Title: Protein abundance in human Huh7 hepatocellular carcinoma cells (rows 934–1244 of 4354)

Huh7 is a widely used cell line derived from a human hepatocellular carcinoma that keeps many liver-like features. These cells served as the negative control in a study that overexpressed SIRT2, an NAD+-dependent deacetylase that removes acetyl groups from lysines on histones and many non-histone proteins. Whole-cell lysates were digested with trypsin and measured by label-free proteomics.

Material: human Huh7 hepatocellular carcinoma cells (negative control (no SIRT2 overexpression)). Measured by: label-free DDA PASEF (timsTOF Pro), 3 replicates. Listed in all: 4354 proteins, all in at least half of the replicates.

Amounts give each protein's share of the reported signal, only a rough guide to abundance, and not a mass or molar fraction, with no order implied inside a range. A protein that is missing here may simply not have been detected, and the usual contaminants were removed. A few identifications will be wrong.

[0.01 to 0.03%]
Iron-sulfur clusters transporter ABCB7, mitochondrial (ABCB7); ATP-binding cassette sub-family C member 2 (ABCC2); ATP-binding cassette sub-family E member 1 (ABCE1); Palmitoyl-protein thioesterase ABHD10, mitochondrial (ABHD10); Acetyl-CoA acetyltransferase, cytosolic (ACAT2); Acyl-coenzyme A thioesterase 9, mitochondrial (ACOT9); Fatty acid CoA ligase Acsl3 (ACSL3); Long-chain-fatty-acid--CoA ligase 5 (ACSL5); Alpha-centractin (ACTR1A); Double-stranded RNA-specific adenosine deaminase (ADAR); Angiotensinogen (AGT); Type-1 angiotensin II receptor-associated protein (AGTRAP); S-adenosylhomocysteine hydrolase-like protein 1 (AHCYL1); Activator of 90 kDa heat shock protein ATPase homolog 1 (AHSA1); Aminoacyl tRNA synthase complex-interacting multifunctional protein 1 (AIMP1); Aldo-keto reductase family 1 member C3 (AKR1C3); CD166 antigen (ALCAM); Aldehyde dehydrogenase family 3 member A2 (ALDH3A2); Dolichyl-phosphate beta-glucosyltransferase (ALG5).
AP-2 complex subunit alpha-2 (AP2A2); Apoptosis inhibitor 5 (API5); Apolipoprotein E (APOE); Coatomer subunit delta (ARCN1); Brefeldin A-inhibited guanine nucleotide-exchange protein 2 (ARFGEF2); Arginase-2, mitochondrial (ARG2); ADP-ribosylation factor-like protein 1 (ARL1); PRA1 family protein 3 (ARL6IP5); ADP-ribosylation factor-like protein 8B (ARL8B); Acid ceramidase (ASAH1); Asialoglycoprotein receptor 1 (ASGR1); ATPase family AAA domain-containing protein 3A (ATAD3A); ATP synthase subunit epsilon-like protein, mitochondrial (ATP5F1EP2); V-type proton ATPase subunit d 1 (ATP6V0D1); V-type proton ATPase catalytic subunit A (ATP6V1A); V-type proton ATPase subunit B, brain isoform (ATP6V1B2); V-type proton ATPase subunit E 1 (ATP6V1E1); ATP synthase mitochondrial F1 complex assembly factor 2 (ATPAF2); Pre-mRNA-splicing factor SPF27 (BCAS2).
Bcl-2-associated transcription factor 1 (BCLAF1); Ribosome biogenesis protein BOP1 (BOP1); Transcription factor BTF3 (BTF3); Mitotic checkpoint protein BUB3 (BUB3); Complement C3 (C3); Cullin-associated NEDD8-dissociated protein 1 (CAND1); Calpain-1 catalytic subunit (CAPN1); Caprin-1 (CAPRIN1); Cysteine--tRNA ligase, cytoplasmic (CARS1); Cell cycle and apoptosis regulator protein 2 (CCAR2); CD151 antigen (CD151); Serine/threonine-protein kinase MRCK beta (CDC42BPB); Cell division cycle 5-like protein (CDC5L); Cadherin-1 (CDH1); Calcineurin B homologous protein 1 (CHP1); Cold-inducible RNA-binding protein (CIRBP); Clathrin interactor 1 (CLINT1); ATP-dependent clpX-like chaperone, mitochondrial (CLPX); Coilin (COIL).
Coronin-1C (CORO1C); Oxygen-dependent coproporphyrinogen-III oxidase, mitochondrial (CPOX); Cleavage and polyadenylation specificity factor subunit 7 (CPSF7); Carnitine O-acetyltransferase (CRAT); Cold shock domain-containing protein E1 (CSDE1); C-terminal-binding protein 1 (CTBP1); Dipeptidyl peptidase 1 (CTSC); Protein CutA (CUTA); Coxsackievirus and adenovirus receptor (CXADR); Cytochrome b5 (CYB5A); NADH-cytochrome b5 reductase 1 (CYB5R1); Small ribosomal subunit protein mS29 (DAP3); Putative hydrolase DDAH2 (DDAH2); Probable ATP-dependent RNA helicase DDX27 (DDX27); ATP-dependent RNA helicase DDX54 (DDX54); Diablo IAP-binding mitochondrial protein (DIABLO); Desmoglein-2 (DSG2); Deoxyuridine 5'-triphosphate nucleotidohydrolase, mitochondrial (DUT); Probable rRNA-processing protein EBP2 (EBNA1BP2).
Eukaryotic translation initiation factor 1 (EIF1); Eukaryotic translation initiation factor 2 subunit 2 (EIF2S2); Eukaryotic translation initiation factor 3 subunit A (EIF3A); Eukaryotic translation initiation factor 3 subunit D (EIF3D); Eukaryotic translation initiation factor 3 subunit G (EIF3G); Eukaryotic translation initiation factor 3 subunit H (EIF3H); Eukaryotic translation initiation factor 3 subunit I (EIF3I); Eukaryotic translation initiation factor 3 subunit M (EIF3M); Eukaryotic translation initiation factor 4B (EIF4B); Eukaryotic translation initiation factor 4H (EIF4H); Eukaryotic translation initiation factor 5B (EIF5B); Emerin (EMD); Ribosomal RNA small subunit methyltransferase NEP1 (EMG1); Epoxide hydrolase 1 (EPHX1); Ergosterol biosynthetic protein 28 homolog (ERG28); Persulfide dioxygenase ETHE1, mitochondrial (ETHE1); Constitutive coactivator of PPAR-gamma-like protein 1 (FAM120A); Fibrinogen gamma chain (FGG); Peptidyl-prolyl cis-trans isomerase FKBP3 (FKBP3).
Flotillin-1 (FLOT1); pre-rRNA 2'-O-ribose RNA methyltransferase FTSJ3 (FTSJ3); Ras GTPase-activating protein-binding protein 1 (G3BP1); Trifunctional purine biosynthetic protein adenosine-3 (GART); Elongation factor G, mitochondrial (GFM1); Growth hormone-inducible transmembrane protein (GHITM); Glucose-induced degradation protein 8 homolog (GID8); Glutaredoxin-3 (GLRX3); Glutaredoxin-related protein 5, mitochondrial (GLRX5); GMP synthase [glutamine-hydrolyzing] (GMPS); Guanine nucleotide-binding protein G(s) subunit alpha isoforms XLas (GNAS); Guanine nucleotide-binding protein-like 3 (GNL3); Golgi reassembly-stacking protein 2 (GORASP2); Glycerol-3-phosphate dehydrogenase, mitochondrial (GPD2); Eukaryotic peptide chain release factor GTP-binding subunit ERF3A (GSPT1); Glutathione synthetase (GSS); Glutathione S-transferase kappa 1 (GSTK1); Histidine--tRNA ligase, mitochondrial (HARS2); Vigilin (HDLBP).
HEAT repeat-containing protein 1 (HEATR1); 3-hydroxyisobutyryl-CoA hydrolase, mitochondrial (HIBCH); Adenosine 5'-monophosphoramidase HINT2 (HINT2); Hexokinase HKDC1 (HKDC1); HLA class I histocompatibility antigen, B alpha chain (HLA-B); HLA class I histocompatibility antigen, C alpha chain (HLA-C); Heterogeneous nuclear ribonucleoprotein U-like protein 1 (HNRNPUL1); Heterochromatin protein 1-binding protein 3 (HP1BP3); Heat shock-related 70 kDa protein 2 (HSPA2); Interferon-induced transmembrane protein 3 (IFITM3); Ras GTPase-activating-like protein IQGAP1 (IQGAP1); Ras GTPase-activating-like protein IQGAP2 (IQGAP2); Isochorismatase domain-containing protein 2 (ISOC2); Integrin alpha-5 (ITGA5); Histone-lysine N-methyltransferase 2A (KMT2A); Importin subunit alpha-4 (KPNA3); Importin subunit alpha-7 (KPNA6); Ragulator complex protein LAMTOR3 (LAMTOR3); Cytosol aminopeptidase (LAP3).
LIM and SH3 domain protein 1 (LASP1); Galectin-3 (LGALS3); VIP36-like protein (LMAN2L); U6 snRNA-associated Sm-like protein LSm3 (LSM3); Leukotriene A-4 hydrolase (LTA4H); Acyl-protein thioesterase 1 (LYPLA1); Microtubule-actin cross-linking factor 1, isoforms 1/2/3/4/5 (MACF1); S-adenosylmethionine synthase isoform type-2 (MAT2A); Mitochondrial antiviral-signaling protein (MAVS); DNA replication licensing factor MCM4 (MCM4); NAD-dependent malic enzyme, mitochondrial (ME2); Microsomal glutathione S-transferase 1 (MGST1); Multiple inositol polyphosphate phosphatase 1 (MINPP1); Muskelin (MKLN1); Methylmalonyl-CoA mutase, mitochondrial (MMUT); Mitochondrial pyruvate carrier 2 (MPC2); Large ribosomal subunit protein uL1m (MRPL1); Large ribosomal subunit protein uL11m (MRPL11); Large ribosomal subunit protein bL19m (MRPL19).
Large ribosomal subunit protein uL4m (MRPL4); Large ribosomal subunit protein mL49 (MRPL49); Small ribosomal subunit protein mS31 (MRPS31); Small ribosomal subunit protein uS5m (MRPS5); Small ribosomal subunit protein uS7m (MRPS7); Small ribosomal subunit protein uS9m (MRPS9); Methylsterol monooxygenase 1 (MSMO1); Cytochrome c oxidase subunit 1 (MT-CO1); NADH-ubiquinone oxidoreductase chain 5 (MT-ND5); Mitochondrial carrier homolog 1 (MTCH1); Mitochondrial fission process protein 1 (MTFP1); Monofunctional C1-tetrahydrofolate synthase, mitochondrial (MTHFD1L); Exosome RNA helicase MTR4 (MTREX); Microsomal triglyceride transfer protein large subunit (MTTP); Metaxin-1 (MTX1); Metaxin-2 (MTX2); Myosin-14 (MYH14); Myosin regulatory light chain 12A (MYL12A); Unconventional myosin-Ib (MYO1B).
N-alpha-acetyltransferase 15, NatA auxiliary subunit (NAA15); BOS complex subunit NCLN (NCLN); NADH dehydrogenase [ubiquinone] 1 beta subcomplex subunit 10 (NDUFB10); NADH dehydrogenase [ubiquinone] 1 beta subcomplex subunit 3 (NDUFB3); NADH dehydrogenase [ubiquinone] 1 beta subcomplex subunit 4 (NDUFB4); NADH dehydrogenase [ubiquinone] 1 beta subcomplex subunit 5, mitochondrial (NDUFB5); NADH dehydrogenase [ubiquinone] iron-sulfur protein 7, mitochondrial (NDUFS7); Neudesin (NENF); Sialidase-1 (NEU1); 60S ribosome subunit biogenesis protein NIP7 homolog (NIP7); NAD(P) transhydrogenase, mitochondrial (NNT); Nucleolar complex protein 3 homolog (NOC3L); Nucleoplasmin-3 (NPM3); Ribosyldihydronicotinamide dehydrogenase [quinone] (NQO2); GTPase NRas (NRAS); Vesicle-fusing ATPase (NSF); Nucleobindin-2 (NUCB2); Nuclear migration protein nudC (NUDC); Nuclear pore complex protein Nup133 (NUP133).
Nuclear pore complex protein Nup155 (NUP155); Nuclear pore complex protein Nup205 (NUP205); Nuclear pore complex protein Nup214 (NUP214); Nucleoporin Nup43 (NUP43); OCIA domain-containing protein 1 (OCIAD1); Obg-like ATPase 1 (OLA1); Prolyl 4-hydroxylase subunit alpha-1 (P4HA1); Polyadenylate-binding protein 4 (PABPC4); Bifunctional phosphoribosylaminoimidazole carboxylase/phosphoribosylaminoimidazole succinocarboxamide synthetase (PAICS); Prenylcysteine oxidase 1 (PCYOX1); Protein RRP5 homolog (PDCD11); Programmed cell death 6-interacting protein (PDCD6IP); PDZ and LIM domain protein 1 (PDLIM1); Pyruvate dehydrogenase phosphatase regulatory subunit, mitochondrial (PDPR); Proline-, glutamic acid- and leucine-rich protein 1 (PELP1); Pescadillo homolog (PES1); ATP-dependent 6-phosphofructokinase, platelet type (PFKP); Pleiotropic regulator 1 (PLRG1); Plexin-B2 (PLXNB2).
Mitochondrial-processing peptidase subunit beta (PMPCB); Serine/threonine-protein phosphatase PP1-gamma catalytic subunit (PPP1CC); Serine/threonine-protein phosphatase 2A catalytic subunit alpha isoform (PPP2CA); Serine/threonine-protein kinase PRP4 homolog (PRP4K); Pre-mRNA-processing factor 40 homolog A (PRPF40A); Ribose-phosphate pyrophosphokinase 1 (PRPS1); Phosphoserine aminotransferase (PSAT1); Proteasome subunit beta type-3 (PSMB3); Proteasome subunit beta type-6 (PSMB6); 26S proteasome non-ATPase regulatory subunit 12 (PSMD12); Proteasome activator complex subunit 3 (PSME3); Poly(U)-binding-splicing factor PUF60 (PUF60); Glycogen phosphorylase, liver form (PYGL); Glutamine--tRNA ligase (QARS1); Ras-related protein Rab-13 (RAB13); Ras-related protein Rab-14 (RAB14); Ras-related protein Rab-27B (RAB27B); Ras-related protein Rab-32 (RAB32); Ras-related protein Rab-8A (RAB8A).
Geranylgeranyl transferase type-2 subunit beta (RABGGTB); E3 SUMO-protein ligase RanBP2 (RANBP2); Histone-binding protein RBBP7 (RBBP7); RNA-binding protein 25 (RBM25); RNA-binding protein 3 (RBM3); RNA-binding protein 42 (RBM42); Retinol-binding protein 4 (RBP4); ATP-dependent DNA helicase Q1 (RECQL); Regulator of microtubule dynamics protein 1 (RMDN1); Regulator of microtubule dynamics protein 3 (RMDN3); Ribonuclease inhibitor (RNH1); RNA-binding protein RO60 (RO60); Ribosomal protein uL30-like (RPL7L1); Small ribosomal subunit protein eS26 (RPS26); Histone deacetylase complex subunit SAP18 (SAP18); SAP domain-containing ribonucleoprotein (SARNP); Lysosome membrane protein 2 (SCARB2); 45 kDa calcium-binding protein (SDF4); Succinate dehydrogenase [ubiquinone] cytochrome b small subunit, mitochondrial (SDHD).
Protein transport protein Sec23B (SEC23B); Sentrin-specific protease 2 (SENP2); Septin-11 (SEPTIN11); Septin-2 (SEPTIN2); Septin-7 (SEPTIN7); Septin-9 (SEPTIN9); Serpin H1 (SERPINH1); Splicing factor 1 (SF1); Splicing factor 3B subunit 6 (SF3B6); SH3 domain-binding glutamic acid-rich-like protein 3 (SH3BGRL3); S-phase kinase-associated protein 1 (SKP1); Solute carrier family 2, facilitated glucose transporter member 1 (SLC2A1); Zinc transporter 7 (SLC30A7); Adenosine 3'-phospho 5'-phosphosulfate transporter 1 (SLC35B2); Sodium-coupled neutral amino acid symporter 2 (SLC38A2); SWI/SNF-related matrix-associated actin-dependent regulator of chromatin subfamily A member 5 (SMARCA5); Structural maintenance of chromosomes protein 1A (SMC1A); Signal recognition particle receptor subunit alpha (SRPRA); Serrate RNA effector molecule homolog (SRRT).
Serine/arginine-rich splicing factor 2 (SRSF2); Serine/arginine-rich splicing factor 5 (SRSF5); FACT complex subunit SSRP1 (SSRP1); Syntaxin-6 (STX6); Syntaxin-7 (STX7); Syntaxin-binding protein 2 (STXBP2); Inactive C-alpha-formylglycine-generating enzyme 2 (SUMF2); Synaptotagmin-like protein 4 (SYTL4); Transcription initiation factor TFIID subunit 6 (TAF6); Transducin beta-like protein 2 (TBL2); Transforming growth factor-beta-induced protein ig-h3 (TGFBI); THO complex subunit 2 (THOC2); Mitochondrial import inner membrane translocase subunit Tim13 (TIMM13); Talin-1 (TLN1); Transmembrane 9 superfamily member 3 (TM9SF3); Calcium load-activated calcium channel (TMCO1); Transmembrane emp24 domain-containing protein 4 (TMED4); Transmembrane protein 126A (TMEM126A); Transmembrane protein 33 (TMEM33).
Transmembrane protein 43 (TMEM43); Tropomodulin-3 (TMOD3); Thiol S-methyltransferase TMT1B (TMT1B); Thioredoxin-related transmembrane protein 2 (TMX2); Transportin-1 (TNPO1); Torsin-1A-interacting protein 1 (TOR1AIP1); Translocating chain-associated membrane protein 1 (TRAM1); Elongation factor Ts, mitochondrial (TSFM); Tetraspanin-6 (TSPAN6); Tubulin beta-8 chain (TUBB8); Twinfilin-1 (TWF1); Thioredoxin domain-containing protein 12 (TXNDC12); Thioredoxin-like protein 4A (TXNL4A); Ubiquitin-conjugating enzyme E2 D2 (UBE2D2); SUMO-conjugating enzyme UBC9 (UBE2I); E3 ubiquitin-protein ligase UHRF1 (UHRF1); General vesicular transport factor p115 (USO1); Ubiquitin carboxyl-terminal hydrolase 11 (USP11); Ubiquitin carboxyl-terminal hydrolase 7 (USP7).
Valine--tRNA ligase (VARS1); Vinculin (VCL); Vitronectin (VTN); Tryptophan--tRNA ligase, cytoplasmic (WARS1); WD repeat-containing protein 43 (WDR43); Y-box-binding protein 3 (YBX3); 14-3-3 protein eta (YWHAH).